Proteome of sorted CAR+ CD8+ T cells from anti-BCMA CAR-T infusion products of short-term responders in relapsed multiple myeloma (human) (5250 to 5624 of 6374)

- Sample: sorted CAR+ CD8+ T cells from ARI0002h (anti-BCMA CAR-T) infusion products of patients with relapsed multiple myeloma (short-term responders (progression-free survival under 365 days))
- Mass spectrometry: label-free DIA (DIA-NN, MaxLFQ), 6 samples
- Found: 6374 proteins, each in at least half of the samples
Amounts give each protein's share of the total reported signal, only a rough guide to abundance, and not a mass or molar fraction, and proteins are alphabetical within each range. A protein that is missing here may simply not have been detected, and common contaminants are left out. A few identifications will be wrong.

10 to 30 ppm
ABCC5 (ATP-binding cassette sub-family C member 5); ABHD15 (Protein ABHD15); ABHD3 (Phospholipase ABHD3); ACTR6 (Actin-related protein 6); ADAM17 (Disintegrin and metalloproteinase domain-containing protein 17); AFM (Afamin); AKAP9 (A-kinase anchor protein 9); ANKMY2 (Ankyrin repeat and MYND domain-containing protein 2); ANKRD54 (Ankyrin repeat domain-containing protein 54); AP4M1 (AP-4 complex subunit mu-1); AP5Z1 (AP-5 complex subunit zeta-1); APIP (Methylthioribulose-1-phosphate dehydratase); APOL6 (Apolipoprotein L6); ARG2 (Arginase-2, mitochondrial); ARHGAP10 (Rho GTPase-activating protein 10); ARHGAP19 (Rho GTPase-activating protein 19); ARHGAP35 (Rho GTPase-activating protein 35); ARID3A (AT-rich interactive domain-containing protein 3A); ARNT (Aryl hydrocarbon receptor nuclear translocator); ASAP1 (Arf-GAP with SH3 domain, ANK repeat and PH domain-containing protein 1); ASPM (Abnormal spindle-like microcephaly-associated protein).
ATAD2B (ATPase family AAA domain-containing protein 2B); ATE1 (Arginyl-tRNA--protein transferase 1); ATG13 (Autophagy-related protein 13); ATG2B (Autophagy-related protein 2 homolog B); B3GLCT (Beta-1,3-glucosyltransferase); B4GAT1 (Beta-1,4-glucuronyltransferase 1); BATF3 (Basic leucine zipper transcriptional factor ATF-like 3); BBX (HMG box transcription factor BBX); BCOR (BCL-6 corepressor); BIRC2 (Baculoviral IAP repeat-containing protein 2); BMP2K (BMP-2-inducible protein kinase); BPHL (Serine hydrolase BPHL); BRF1 (Transcription factor IIIB 90 kDa subunit); BUB1 (Mitotic checkpoint serine/threonine-protein kinase BUB1); C12orf57 (Protein C10); C16orf87 (UPF0547 protein C16orf87); C19orf25 (UPF0449 protein C19orf25); C2CD2L (Phospholipid transfer protein C2CD2L); C3 (Complement C3); CABIN1 (Calcineurin-binding protein cabin-1); CALCOCO2 (Calcium-binding and coiled-coil domain-containing protein 2).
CAMK1 (Calcium/calmodulin-dependent protein kinase type 1); CARNMT1 (Carnosine N-methyltransferase); CASC3 (Protein CASC3); CCDC174 (Coiled-coil domain-containing protein 174); CDC34 (Ubiquitin-conjugating enzyme E2 R1); CDCA7 (Cell division cycle-associated protein 7); CDK5RAP2 (CDK5 regulatory subunit-associated protein 2); CENPK (Centromere protein K); CENPM (Centromere protein M); CENPN (Centromere protein N); CENPS (Centromere protein S); CEP76 (Centrosomal protein of 76 kDa); CHKB (Choline/ethanolamine kinase); CIAO3 (Cytosolic iron-sulfur assembly component 3); CISD3 (CDGSH iron-sulfur domain-containing protein 3, mitochondrial); CKS1B (Cyclin-dependent kinases regulatory subunit 1); CLIC3 (Chloride intracellular channel protein 3); CLIP4 (CAP-Gly domain-containing linker protein 4); CLK2 (Dual specificity protein kinase CLK2); CLSTN3 (Calsyntenin-3); CNTRL (Centriolin).
COMMD6 (COMM domain-containing protein 6); COMTD1 (Catechol O-methyltransferase domain-containing protein 1); CRK (Adapter molecule crk); CSGALNACT2 (Chondroitin sulfate N-acetylgalactosaminyltransferase 2); CTPS2 (CTP synthase 2); CYTH2 (Cytohesin-2); DAPK3 (Death-associated protein kinase 3); DCAF5 (DDB1- and CUL4-associated factor 5); DDHD1 (Phospholipase DDHD1); DENND3 (DENN domain-containing protein 3); DFFB (DNA fragmentation factor subunit beta); DHRS13 (Dehydrogenase/reductase SDR family member 13); DIAPH2 (Protein diaphanous homolog 2); DLG3 (Disks large homolog 3); DMXL1 (DmX-like protein 1); DNAJA4 (DnaJ homolog subfamily A member 4); DNAJC30 (DnaJ homolog subfamily C member 30, mitochondrial); DROSHA (Ribonuclease 3); DTNBP1 (Dysbindin); DUSP11 (RNA/RNP complex-1-interacting phosphatase); E2F4 (Transcription factor E2F4).
ECE1 (Endothelin-converting enzyme 1); ECSIT (Evolutionarily conserved signaling intermediate in Toll pathway, mitochondrial); EDEM3 (ER degradation-enhancing alpha-mannosidase-like protein 3); EEF1A2 (Elongation factor 1-alpha 2); EEF2K (Eukaryotic elongation factor 2 kinase); EIF4E3 (Eukaryotic translation initiation factor 4E type 3); EIPR1 (EARP and GARP complex-interacting protein 1); ENG (Endoglin); EPC1 (Enhancer of polycomb homolog 1); ESS2 (Splicing factor ESS-2 homolog); ETNK1 (Ethanolamine kinase 1); ETV3 (ETS translocation variant 3); EXOC6 (Exocyst complex component 6); EXOC6B (Exocyst complex component 6B); FAM120B (Constitutive coactivator of peroxisome proliferator-activated receptor gamma); FAM177A1 (Protein FAM177A1); FAM3A (Protein FAM3A); FAR2 (Fatty acyl-CoA reductase 2); FASTKD3 (FAST kinase domain-containing protein 3, mitochondrial); FBXL12 (F-box/LRR-repeat protein 12); FBXL6 (F-box/LRR-repeat protein 6).
FBXO28 (F-box only protein 28); FBXO38 (F-box only protein 38); FBXO5 (F-box only protein 5); FCHSD1 (F-BAR and double SH3 domains protein 1); FKBPL (FK506-binding protein-like); FLCN (Folliculin); FLVCR1 (Choline/ethanolamine transporter FLVCR1); GALNS (N-acetylgalactosamine-6-sulfatase); GALNT10 (Polypeptide N-acetylgalactosaminyltransferase 10); GALNT4 (Polypeptide N-acetylgalactosaminyltransferase 4); GGA2 (ADP-ribosylation factor-binding protein GGA2); GIGYF1 (GRB10-interacting GYF protein 1); GM2A (Ganglioside GM2 activator); GOLGA4 (Golgin subfamily A member 4); GPR107 (Protein GPR107); GRK3 (G protein-coupled receptor kinase 3); GSPT2 (Eukaryotic peptide chain release factor GTP-binding subunit ERF3B); GSTM2 (Glutathione S-transferase Mu 2); HABP4 (Intracellular hyaluronan-binding protein 4); HAUS3 (HAUS augmin-like complex subunit 3); HDAC8 (Histone deacetylase 8).
HDDC3 (Guanosine-3',5'-bis(diphosphate) 3'-pyrophosphohydrolase MESH1); HIRA (Protein HIRA); HMG20B (SWI/SNF-related matrix-associated actin-dependent regulator of chromatin subfamily E member 1-related); HPDL (4-hydroxyphenylpyruvate dioxygenase-like protein); HS1BP3 (HCLS1-binding protein 3); HSPA4L (Heat shock 70 kDa protein 4L); ICAM2 (Intercellular adhesion molecule 2); IDS (Iduronate 2-sulfatase); IL17RA (Interleukin-17 receptor A); INO80E (INO80 complex subunit E); IRAG2 (Inositol 1,4,5-triphosphate receptor associated 2); IRF2BPL (Probable E3 ubiquitin-protein ligase IRF2BPL); ISCU (Iron-sulfur cluster assembly enzyme ISCU); ISOC2 (Isochorismatase domain-containing protein 2); ITGA1 (Integrin alpha-1); ITGA3 (Integrin alpha-3); ITM2B (Integral membrane protein 2B); ITPKB (Inositol-trisphosphate 3-kinase B); ITPRIPL1 (Inositol 1,4,5-trisphosphate receptor-interacting protein-like 1); KANSL2 (KAT8 regulatory NSL complex subunit 2); KAT6A (Histone acetyltransferase KAT6A).
KATNA1 (Katanin p60 ATPase-containing subunit A1); KBTBD4 (Kelch repeat and BTB domain-containing protein 4); KDM6A (Lysine-specific demethylase 6A); KHNYN (Protein KHNYN); KIAA0319L (Dyslexia-associated protein KIAA0319-like protein); KIAA1143 (Uncharacterized protein KIAA1143); KIDINS220 (Kinase D-interacting substrate of 220 kDa); KIF21A (Kinesin-like protein KIF21A); KIF5C (Kinesin heavy chain isoform 5C); KIFAP3 (Kinesin-associated protein 3); KLHL22 (Kelch-like protein 22); LAT (Linker for activation of T-cells family member 1); LETMD1 (LETM1 domain-containing protein 1); LIMD1 (LIM domain-containing protein 1); LIPE (Hormone-sensitive lipase); LMBRD2 (G-protein coupled receptor-associated protein LMBRD2); LMCD1 (LIM and cysteine-rich domains protein 1); LONP2 (Lon protease homolog 2, peroxisomal); LPP (Lipoma-preferred partner); LRRC20 (Leucine-rich repeat-containing protein 20); LUM (Lumican).
LYN (Tyrosine-protein kinase Lyn); MAD2L2 (Mitotic spindle assembly checkpoint protein MAD2B); MAP2K7 (Dual specificity mitogen-activated protein kinase kinase 7); MAP3K4 (Mitogen-activated protein kinase kinase kinase 4); MAP7D3 (MAP7 domain-containing protein 3); MARCHF5 (E3 ubiquitin-protein ligase MARCHF5); MAZ (Myc-associated zinc finger protein); MBD3 (Methyl-CpG-binding domain protein 3); MCUB (Calcium uniporter regulatory subunit MCUb, mitochondrial); MED29 (Mediator of RNA polymerase II transcription subunit 29); METTL14 (N(6)-adenosine-methyltransferase non-catalytic subunit METTL14); MFHAS1 (Malignant fibrous histiocytoma-amplified sequence 1); MFN1 (Mitofusin-1); MFSD8 (Major facilitator superfamily domain-containing protein 8); MIB1 (E3 ubiquitin-protein ligase MIB1); MICAL3 ([F-actin]-monooxygenase MICAL3); MICALL1 (MICAL-like protein 1); MICU2 (Calcium uptake protein 2, mitochondrial); MKNK1 (MAP kinase-interacting serine/threonine-protein kinase 1); MLLT1 (Protein ENL); MLLT3 (Protein AF-9).
MLLT6 (Protein AF-17); MMS22L (Protein MMS22-like); MOCS3 (Adenylyltransferase and sulfurtransferase MOCS3); MPZL1 (Myelin protein zero-like protein 1); MRPL33 (Large ribosomal subunit protein bL33m); MRPS21 (Small ribosomal subunit protein bS21m); MTERF4 (Transcription termination factor 4, mitochondrial); MTFMT (Methionyl-tRNA formyltransferase, mitochondrial); MTFR1L (Mitochondrial fission regulator 1-like); MTMR12 (Myotubularin-related protein 12); MTRES1 (Mitochondrial transcription rescue factor 1); MYH10 (Myosin-10); MYO1D (Unconventional myosin-Id); MYO6 (Unconventional myosin-VI); N4BP1 (NEDD4-binding protein 1); NAB2 (NGFI-A-binding protein 2); NCOA2 (Nuclear receptor coactivator 2); NCOA7 (Nuclear receptor coactivator 7); NECAP1 (Adaptin ear-binding coat-associated protein 1); NEDD4 (E3 ubiquitin-protein ligase NEDD4); NF2 (Merlin).
NFATC3 (Nuclear factor of activated T-cells, cytoplasmic 3); NHEJ1 (Non-homologous end-joining factor 1); NIN (Ninein); NKAPD1 (Uncharacterized protein NKAPD1); NKTR (NK-tumor recognition protein); NSD1 (Histone-lysine N-methyltransferase, H3 lysine-36 specific); NSRP1 (Nuclear speckle splicing regulatory protein 1); NTAN1 (Protein N-terminal asparagine amidohydrolase); ODF2 (Outer dense fiber protein 2); OXNAD1 (Oxidoreductase NAD-binding domain-containing protein 1); OXR1 (Oxidation resistance protein 1); P2RX4 (P2X purinoceptor 4); P2RY10 (Putative P2Y purinoceptor 10); PAFAH2 (Platelet-activating factor acetylhydrolase 2, cytoplasmic); PAXIP1 (PAX-interacting protein 1); PCGF1 (Polycomb group RING finger protein 1); PDCL (Phosducin-like protein); PDSS1 (All trans-polyprenyl-diphosphate synthase PDSS1); PEX1 (Peroxisomal ATPase PEX1); PEX13 (Peroxisomal membrane protein PEX13); PEX19 (Peroxisomal biogenesis factor 19).
PGS1 (CDP-diacylglycerol--glycerol-3-phosphate 3-phosphatidyltransferase, mitochondrial); PHACTR2 (Phosphatase and actin regulator 2); PHF21A (PHD finger protein 21A); PI4KB (Phosphatidylinositol 4-kinase beta); PIBF1 (Progesterone-induced-blocking factor 1); PIP4K2B (Phosphatidylinositol 5-phosphate 4-kinase type-2 beta); PISD (Phosphatidylserine decarboxylase proenzyme, mitochondrial); PLCB3 (1-phosphatidylinositol 4,5-bisphosphate phosphodiesterase beta-3); PLCD1 (1-phosphatidylinositol 4,5-bisphosphate phosphodiesterase delta-1); PLCL2 (Inactive phospholipase C-like protein 2); PLS1 (Plastin-1); PMF1 (Polyamine-modulated factor 1); PMS2 (Mismatch repair endonuclease PMS2); POLR3D (DNA-directed RNA polymerase III subunit RPC4); POLR3F (DNA-directed RNA polymerase III subunit RPC6); POP4 (Ribonuclease P protein subunit p29); PPP2R2D (Serine/threonine-protein phosphatase 2A 55 kDa regulatory subunit B delta isoform); PRPF39 (Pre-mRNA-processing factor 39); PSMG3 (Proteasome assembly chaperone 3); PUS7L (Pseudouridylate synthase PUS7L); PYCR3 (Pyrroline-5-carboxylate reductase 3).
RAD17 (Cell cycle checkpoint protein RAD17); RAD54L2 (Helicase ARIP4); RALBP1 (RalA-binding protein 1); RAP2A (Ras-related protein Rap-2a); RBBP9 (Serine hydrolase RBBP9); RBL1 (Retinoblastoma-like protein 1); RELL1 (RELT-like protein 1); RHBDD2 (Rhomboid domain-containing protein 2); RIDA (2-iminobutanoate/2-iminopropanoate deaminase); RIOK1 (Serine/threonine-protein kinase RIO1); RIOK2 (Serine/threonine-protein kinase RIO2); RIOK3 (Serine/threonine-protein kinase RIO3); RLIG1 (RNA ligase 1); RNF25 (E3 ubiquitin-protein ligase RNF25); RPAP2 (Putative RNA polymerase II subunit B1 CTD phosphatase RPAP2); RPUSD4 (Pseudouridylate synthase RPUSD4, mitochondrial); RYBP (RING1 and YY1-binding protein); SCAP (Sterol regulatory element-binding protein cleavage-activating protein); SCD5 (Stearoyl-CoA desaturase 5); SCYL3 (Protein-associating with the carboxyl-terminal domain of ezrin); SDR39U1 (Epimerase family protein SDR39U1).
SETDB1 (Histone-lysine N-methyltransferase SETDB1); SFMBT2 (Scm-like with four MBT domains protein 2); SFXN5 (Sideroflexin-5); SIN3B (Paired amphipathic helix protein Sin3b); SINHCAF (SIN3-HDAC complex-associated factor); SIPA1L1 (Signal-induced proliferation-associated 1-like protein 1); SKA2 (Spindle and kinetochore-associated protein 2); SLAMF7 (SLAM family member 7); SLC25A15 (Mitochondrial ornithine transporter 1); SLC25A29 (Mitochondrial basic amino acids transporter); SLC25A30 (Kidney mitochondrial carrier protein 1); SLC27A1 (Long-chain fatty acid transport protein 1); SLC2A6 (Solute carrier family 2, facilitated glucose transporter member 6); SLC35A1 (CMP-sialic acid transporter); SLC38A9 (Neutral amino acid transporter 9); SLC9A6 (Sodium/hydrogen exchanger 6); SMAD4 (Mothers against decapentaplegic homolog 4); SMG6 (Telomerase-binding protein EST1A); SMIM12 (Small integral membrane protein 12); SMTN (Smoothelin); SNX11 (Sorting nexin-11).
SNX15 (Sorting nexin-15); SNX4 (Sorting nexin-4); SP2 (Transcription factor Sp2); SPINDOC (Spindlin interactor and repressor of chromatin-binding protein); SRFBP1 (Serum response factor-binding protein 1); SSNA1 (Microtubule nucleation factor SSNA1); STAM2 (Signal transducing adapter molecule 2); SUMO3 (Small ubiquitin-related modifier 3); SUV39H2 (Histone-lysine N-methyltransferase SUV39H2); SVIP (Small VCP/p97-interacting protein); SYF2 (Pre-mRNA-splicing factor SYF2); TBC1D20 (TBC1 domain family member 20); TBPL1 (TATA box-binding protein-like 1); TCAF1 (TRPM8 channel-associated factor 1); TCP11L1 (T-complex protein 11-like protein 1); TENT2 (Poly(A) RNA polymerase GLD2); TENT4B (Terminal nucleotidyltransferase 4B); TERF1 (Telomeric repeat-binding factor 1); TFPT (TCF3 fusion partner); TGFBR2 (TGF-beta receptor type-2); TGS1 (Trimethylguanosine synthase).
THADA (tRNA (32-2'-O)-methyltransferase regulator THADA); THNSL1 (Threonine synthase-like 1); TIAM1 (Rho guanine nucleotide exchange factor TIAM1); TIMM10B (Mitochondrial import inner membrane translocase subunit Tim10 B); TMC8 (Transmembrane channel-like protein 8); TMEM115 (Transmembrane protein 115); TMEM131 (Transmembrane protein 131); TMEM131L (Transmembrane protein 131-like); TMEM259 (Membralin); TMEM63A (Mechanosensitive cation channel TMEM63A); TMEM68 (DGAT1/2-independent enzyme synthesizing storage lipids); TNFRSF18 (Tumor necrosis factor receptor superfamily member 18); TNFRSF8 (Tumor necrosis factor receptor superfamily member 8); TP53I11 (Tumor protein p53-inducible protein 11); TPST2 (Protein-tyrosine sulfotransferase 2); TRANK1 (TPR and ankyrin repeat-containing protein 1); TRIM41 (E3 ubiquitin-protein ligase TRIM41); TRMT11 (tRNA (guanine(10)-N(2))-methyltransferase TRMT11); TSEN54 (tRNA-splicing endonuclease subunit Sen54); TTC39C (Tetratricopeptide repeat protein 39C); TTK (Dual specificity protein kinase TTK).
TUBGCP6 (Gamma-tubulin complex component 6); TUSC2 (Tumor suppressor candidate 2); UBASH3B (Ubiquitin-associated and SH3 domain-containing protein B); UBE2H (Ubiquitin-conjugating enzyme E2 H); UBQLN1 (Ubiquilin-1); ULK3 (Serine/threonine-protein kinase ULK3); USP12 (Ubiquitin carboxyl-terminal hydrolase 12); USP13 (Ubiquitin carboxyl-terminal hydrolase 13); USP20 (Ubiquitin carboxyl-terminal hydrolase 20); USP22 (Ubiquitin carboxyl-terminal hydrolase 22); USP25 (Ubiquitin carboxyl-terminal hydrolase 25); VAMP4 (Vesicle-associated membrane protein 4); VANGL1 (Vang-like protein 1); VEZF1 (Vascular endothelial zinc finger 1); VPS37A (Vacuolar protein sorting-associated protein 37A); WDR62 (WD repeat-containing protein 62); WDR89 (WD repeat-containing protein 89); WRN (Bifunctional 3'-5' exonuclease/ATP-dependent helicase WRN); YBEY (Endoribonuclease YbeY); YJU2B (Probable splicing factor YJU2B); YTHDF1 (YTH domain-containing family protein 1).
ZBTB2 (Zinc finger and BTB domain-containing protein 2); ZC3H12D (Probable ribonuclease ZC3H12D); ZCCHC4 (rRNA N(6)-adenosine-methyltransferase ZCCHC4); ZCCHC9 (Zinc finger CCHC domain-containing protein 9); ZFAND1 (AN1-type zinc finger protein 1); ZFC3H1 (Zinc finger C3H1 domain-containing protein); ZKSCAN1 (Zinc finger protein with KRAB and SCAN domains 1); ZNF101 (Zinc finger protein 101); ZNF131 (Zinc finger protein 131); ZNF280C (Zinc finger protein 280C); ZNF451 (E3 SUMO-protein ligase ZNF451); ZNF574 (Zinc finger protein 574); ZNF66 (Zinc finger protein 66); ZNF687 (Zinc finger protein 687); ZNF787 (Zinc finger protein 787); ZNF830 (Zinc finger protein 830); ZNFX1 (NFX1-type zinc finger-containing protein 1); ZNRF2 (E3 ubiquitin-protein ligase ZNRF2).